## B4FT31, Dehydroascorbate reductase like1 in Zea mays

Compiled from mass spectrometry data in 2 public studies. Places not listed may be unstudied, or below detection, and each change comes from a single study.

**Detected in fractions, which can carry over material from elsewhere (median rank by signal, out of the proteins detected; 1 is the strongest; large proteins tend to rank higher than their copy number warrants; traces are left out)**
leaf, depleted of abundant proteins	no. 110 of 2100 (1 study)
root apoplast, apoplastic fluid	no. 240 of 1200 (1 study)

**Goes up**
drought (10 days) vs well-watered, in inbred B73, in RuBisCO-depleted leaf extracts of maize inbred B73: 1.6-fold (n=3)